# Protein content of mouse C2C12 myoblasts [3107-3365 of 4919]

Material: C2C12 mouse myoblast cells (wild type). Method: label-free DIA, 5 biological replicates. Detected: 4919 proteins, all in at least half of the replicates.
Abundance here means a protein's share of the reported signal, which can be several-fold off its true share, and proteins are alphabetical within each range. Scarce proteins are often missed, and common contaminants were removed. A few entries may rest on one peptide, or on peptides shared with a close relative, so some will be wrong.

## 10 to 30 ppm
- Abcb7, Iron-sulfur clusters transporter ABCB7, mitochondrial
- Abhd6, Monoacylglycerol lipase ABHD6
- Adat2, tRNA-specific adenosine deaminase 2
- Adcy7, Adenylate cyclase type 7
- Ahnak2, AHNAK nucleoprotein 2
- Akap1, A-kinase anchor protein 1, mitochondrial
- Arfgef2, Brefeldin A-inhibited guanine nucleotide-exchange protein 2
- Arhgap35, Rho GTPase-activating protein 35
- Arhgef17, Rho guanine nucleotide exchange factor 17
- Atp6v0c, V-type proton ATPase 16 kDa proteolipid subunit c
- Atrx, Transcriptional regulator ATRX
- B4galt7, Beta-1,4-galactosyltransferase 7
- B4gat1, Beta-1,4-glucuronyltransferase 1
- Bad, Bcl2-associated agonist of cell death
- Bag5, BAG family molecular chaperone regulator 5
- Bcar1, Breast cancer anti-estrogen resistance protein 1
- Bccip, BRCA2 and CDKN1A-interacting protein
- Bcl2l13, Bcl-2-like protein 13
- Bnip2, BCL2/adenovirus E1B 19 kDa protein-interacting protein 2
- Brcc3, Lys-63-specific deubiquitinase BRCC36
- Brd8, Bromodomain-containing protein 8
- Brk1, Protein BRICK1
- Camsap1, Calmodulin-regulated spectrin-associated protein 1
- Ccdc50, Coiled-coil domain-containing protein 50
- Ccn4, CCN family member 4
- Ccnt1, Cyclin-T1
- Cdh2, Cadherin-2
- Cdk5rap3, CDK5 regulatory subunit-associated protein 3
- Cdkn1a, Cyclin-dependent kinase inhibitor 1
- Cenpv, Centromere protein V
- Cfap20, Cilia- and flagella-associated protein 20
- Cfap36, Cilia- and flagella-associated protein 36
- Chmp2b, Charged multivesicular body protein 2b
- Chuk, Inhibitor of nuclear factor kappa-B kinase subunit alpha
- Clasp2, CLIP-associating protein 2
- Cnih4, Protein cornichon homolog 4
- Copz2, Coatomer subunit zeta-2
- Coq9, Ubiquinone biosynthesis protein COQ9, mitochondrial
- Cpe, Carboxypeptidase E
- Crnkl1, Crooked neck-like protein 1
- Cul7, Cullin-7
- Cybc1, Cytochrome b-245 chaperone 1
- Dab2ip, Disabled homolog 2-interacting protein
- Dapk2, Death-associated protein kinase 2
- Dcaf1, DDB1- and CUL4-associated factor 1
- Dck, Deoxycytidine kinase
- Ddhd2, Triacylglycerol hydrolase DDHD2
- Degs1, Sphingolipid delta(4)-desaturase DES1
- Desi1, Desumoylating isopeptidase 1
- Dnajb12, DnaJ homolog subfamily B member 12
- Dnajc19, Mitochondrial import inner membrane translocase subunit TIM14
- Dock1, Dedicator of cytokinesis protein 1
- Dpf2, Zinc finger protein ubi-d4
- Dpm3, Dolichol-phosphate mannosyltransferase subunit 3
- Dtd2, D-aminoacyl-tRNA deacylase 2
- Dtnbp1, Dysbindin
- Dyrk1a, Dual specificity tyrosine-phosphorylation-regulated kinase 1A
- E0CYV9, Uncharacterized protein C4orf54 homolog
- Eef1akmt1, EEF1A lysine methyltransferase 1
- Eef1akmt4-Ece2/Eef1akmt4, EEF1AKMT4-ECE2 readthrough transcript protein
- Eif2ak2, Interferon-induced, double-stranded RNA-activated protein kinase
- Eipr1, EARP and GARP complex-interacting protein 1
- Enoph1, Enolase-phosphatase E1
- Eral1, GTPase Era, mitochondrial
- Exoc8, Exocyst complex component 8
- Fblim1, Filamin-binding LIM protein 1
- Fer, Tyrosine-protein kinase Fer
- Fkbp15, FK506-binding protein 15
- Fsip2, Fibrous sheath-interacting protein 2
- Fto, Alpha-ketoglutarate-dependent dioxygenase FTO
- Gabarapl2, Gamma-aminobutyric acid receptor-associated protein-like 2
- Gcat, 2-amino-3-ketobutyrate coenzyme A ligase, mitochondrial
- Gemin4, Gem (Nuclear organelle) associated protein 4
- Gk, Glycerol kinase
- Glce, D-glucuronyl C5-epimerase
- Glt8d1, Glycosyltransferase 8 domain-containing protein 1
- Gnaq, Guanine nucleotide-binding protein G(q) subunit alpha
- Gng10, Guanine nucleotide-binding protein G(I)/G(S)/G(O) subunit gamma-10
- Golga7, Golgin subfamily A member 7
- Gpkow, G-patch domain and KOW motifs-containing protein
- Grk2, Beta-adrenergic receptor kinase 1
- Gsk3a, Glycogen synthase kinase-3 alpha
- Hikeshi, Protein Hikeshi
- Hmgn3, High mobility group nucleosome-binding domain-containing protein 3
- Htra1, Serine protease HTRA1
- Hyi, Putative hydroxypyruvate isomerase
- Iap, IgE-binding protein
- Icmt, Protein-S-isoprenylcysteine O-methyltransferase
- Ints11, Integrator complex subunit 11
- Ints2, Integrator complex subunit 2
- Ints4, Integrator complex subunit 4
- Ints7, Integrator complex subunit 7
- Iqsec1, IQ motif and SEC7 domain-containing protein 1
- Irf3, Interferon regulatory factor 3
- Kcnk10, Potassium channel subfamily K member 10
- Kif1c, Kinesin-like protein KIF1C
- Kif3b, Kinesin-like protein KIF3B
- Kifap3, Kinesin-associated protein 3
- Knstrn, Small kinetochore-associated protein
- Lars2, Probable leucine--tRNA ligase, mitochondrial
- Lias, Lipoyl synthase, mitochondrial
- Llgl1, Lethal(2) giant larvae protein homolog 1
- Lsm1, U6 snRNA-associated Sm-like protein LSm1
- Magi3, Membrane-associated guanylate kinase, WW and PDZ domain-containing protein 3
- Marchf5, E3 ubiquitin-protein ligase MARCHF5
- Mccc2, Methylcrotonoyl-CoA carboxylase beta chain, mitochondrial
- Mical2, [F-actin]-monooxygenase MICAL2
- Mmgt1, ER membrane protein complex subunit 5
- Mob2, MOB kinase activator 2
- Mospd2, Motile sperm domain-containing protein 2
- Mre11, Double-strand break repair protein MRE11
- Mrpl11, Large ribosomal subunit protein uL11m
- Mrpl19, Large ribosomal subunit protein bL19m
- Mrpl3, Large ribosomal subunit protein uL3m
- Mrpl53, Large ribosomal subunit protein mL53
- Mrps11, Small ribosomal subunit protein uS11m
- Mrps17, Small ribosomal subunit protein uS17m
- Mrps18a, Large ribosomal subunit protein mL66
- Mrps24, Small ribosomal subunit protein uS3m
- Msi2, RNA-binding protein Musashi homolog 2
- mt-Nd3, NADH-ubiquinone oxidoreductase chain 3
- Mtnd1, NADH-ubiquinone oxidoreductase chain 1
- Mtss1, Protein MTSS 1
- Mvd, Diphosphomevalonate decarboxylase
- Myo9b, Unconventional myosin-IXb
- Naa30, N-alpha-acetyltransferase 30
- Napg, Gamma-soluble NSF attachment protein
- Ncbp3, Nuclear cap-binding protein subunit 3
- Ndfip2, Nedd4 family interacting protein 2
- Nelfcd, Negative elongation factor D
- Neu1, Sialidase-1
- Nfkbib, NF-kappa-B inhibitor beta
- Nipsnap3b, Protein NipSnap homolog 3B
- Nnmt, Nicotinamide N-methyltransferase
- Nt5c3b, 7-methylguanosine phosphate-specific 5'-nucleotidase
- Nudt16l1, Tudor-interacting repair regulator protein
- Nxt2/Nxt1, NTF2-related export protein 2
- Ostc, Oligosaccharyltransferase complex subunit OSTC
- Pals2, Protein PALS2
- Patl1, Protein PAT1 homolog 1
- Pcdh1, Protocadherin 1
- Pdcd2, Programmed cell death protein 2
- Peg3, Paternally-expressed gene 3 protein
- Pelo, Protein pelota homolog
- Pfdn4, Prefoldin subunit 4
- Pkig, cAMP-dependent protein kinase inhibitor gamma
- Plscr3, Phospholipid scramblase 3
- Plxna1, Plexin-A1
- Pol, Retrovirus-related Pol polyprotein
- Polr2j, DNA-directed RNA polymerase II subunit RPB11
- Polrmt, DNA-directed RNA polymerase, mitochondrial
- Pon3, Serum paraoxonase/lactonase 3
- Ppie, Peptidyl-prolyl cis-trans isomerase E
- Ppil4, Peptidyl-prolyl cis-trans isomerase-like 4
- Ppp1r13l, RelA-associated inhibitor
- Prkci, Protein kinase C iota type
- Ptar1, Protein prenyltransferase alpha subunit repeat containing 1
- Pter, N-acetyltaurine hydrolase
- Ptpn12, Tyrosine-protein phosphatase non-receptor type 12
- Ptprk, protein-tyrosine-phosphatase
- Q8WUR0, Protein C19orf12 homolog
- Q9CRC3, UPF0235 protein C15orf40 homolog
- Q9D937, Uncharacterized protein C11orf98 homolog
- Rab11fip5, Rab11 family-interacting protein 5
- Rab23, Ras-related protein Rab-23
- Rabepk, Rab9 effector protein with kelch motifs
- Rabgef1, Rab5 GDP/GTP exchange factor
- Rbm28, RNA-binding protein 28
- Rbm7, RNA-binding protein 7
- Rcn2, Reticulocalbin-2
- Rdh14, Retinol dehydrogenase 14
- Reep3, Receptor expression-enhancing protein 3
- Rem1, GTP-binding protein REM 1
- Retreg1, Reticulophagy regulator 1
- Riok3, Serine/threonine-protein kinase RIO3
- Riox2, Ribosomal oxygenase 2
- Ripk2, Receptor-interacting serine/threonine-protein kinase 2
- Ripk3, Receptor-interacting serine/threonine-protein kinase 3
- Ripor1, Rho family-interacting cell polarization regulator 1
- Rlig1, RNA ligase 1
- Rmdn1, Regulator of microtubule dynamics protein 1
- Rmdn3, Regulator of microtubule dynamics protein 3
- Rnaset2a/Rnaset2b, Ribonuclease T2-A
- Rpl7l1, Large ribosomal subunit protein uL30-like 1
- Rpp38, Ribonuclease P protein subunit p38
- Rrp15, RRP15-like protein
- S100a16, Protein S100-A16
- Samd4a, Protein Smaug homolog 1
- Sap30bp, SAP30-binding protein
- Sbno1, Protein strawberry notch homolog 1
- Scly, Selenocysteine lyase
- Sco2, Protein SCO2 homolog, mitochondrial
- Sdf2, Stromal cell-derived factor 2
- Sema3e, Semaphorin-3E
- Septin6, Septin-6
- Serinc1, Serine incorporator 1
- Serpinb9e, NK26
- Serpinf1, Pigment epithelium-derived factor
- Sestd1, SEC14 domain and spectrin repeat-containing protein 1
- Sh2b1, SH2B adapter protein 1
- Sh3bp2, SH3-domain binding protein 2
- Sh3bp4, SH3 domain-binding protein 4
- Sirt2, NAD-dependent protein deacetylase sirtuin-2
- Slc11a2, Natural resistance-associated macrophage protein 2
- Slc12a7, Solute carrier family 12 member 7
- Slc25a17, Peroxisomal membrane protein PMP34
- Slc38a1, Sodium-coupled neutral amino acid symporter 1
- Snrnp27, U4/U6.U5 small nuclear ribonucleoprotein 27 kDa protein
- Sos1, Son of sevenless homolog 1
- Spryd4, SPRY domain-containing protein 4
- Stbd1, Starch-binding domain-containing protein 1
- Steap1, STEAP1 protein
- Strip1, Striatin-interacting protein 1
- Stx6, Syntaxin-6
- Supt4h1a/Supt4h1b, Transcription elongation factor SPT4-A
- Syne3, Nesprin-3
- Synj1, Synaptojanin-1
- Synpo, Synaptopodin
- Tamm41, Phosphatidate cytidylyltransferase, mitochondrial
- Tanc1, Protein TANC1
- Tatdn1, Deoxyribonuclease TATDN1
- Timm17b, Mitochondrial import inner membrane translocase subunit Tim17-B
- Timp3, Metalloproteinase inhibitor 3
- Tle5, TLE family member 5
- Tm9sf1, Transmembrane 9 superfamily member 1
- Tmed4, Transmembrane emp24 domain-containing protein 4
- Tmem106b, Transmembrane protein 106B
- Tmem263, Transmembrane protein 263
- Tmem9, Proton-transporting V-type ATPase complex assembly regulator TMEM9
- Tmx4, Thioredoxin-related transmembrane protein 4
- Tnrc6b, Trinucleotide repeat-containing gene 6B protein
- Tprkb, EKC/KEOPS complex subunit Tprkb
- Trappc13, Trafficking protein particle complex subunit 13
- Trim56, E3 ubiquitin-protein ligase TRIM56
- Trir, Telomerase RNA component interacting RNase
- Trmt1, tRNA (guanine(26)-N(2))-dimethyltransferase
- Trmt6, tRNA (adenine(58)-N(1))-methyltransferase non-catalytic subunit TRM6
- Trrap, Transformation/transcription domain-associated protein
- Tsr2, Pre-rRNA-processing protein TSR2 homolog
- Ttc27, Tetratricopeptide repeat protein 27
- Uhrf1, E3 ubiquitin-protein ligase UHRF1
- Uqcc2, Ubiquinol-cytochrome c reductase complex assembly factor 2
- Utp6, U3 small nucleolar RNA-associated protein 6 homolog
- Vma22, Vacuolar ATPase assembly protein VMA22
- Vps45, Vacuolar protein sorting-associated protein 45
- Vps4a, Vacuolar protein sorting-associated protein 4A
- Washc3, WASH complex subunit 3
- Wdfy3, WD repeat and FYVE domain-containing protein 3
- Wdr33, pre-mRNA 3' end processing protein WDR33
- Wdr55, WD repeat-containing protein 55
- Wfs1, Wolframin
- Xrn1, 5'-3' exoribonuclease 1
- Yipf5, Protein YIPF5
- Yy1, Transcriptional repressor protein YY1
- Zc2hc1a, Zinc finger C2HC domain-containing protein 1A
- Zc3h14, Zinc finger CCCH domain-containing protein 14
- Zcchc8, Zinc finger CCHC domain-containing protein 8
- Zmiz1, Zinc finger MIZ domain-containing protein 1
- Zswim8, Zinc finger SWIM domain-containing protein 8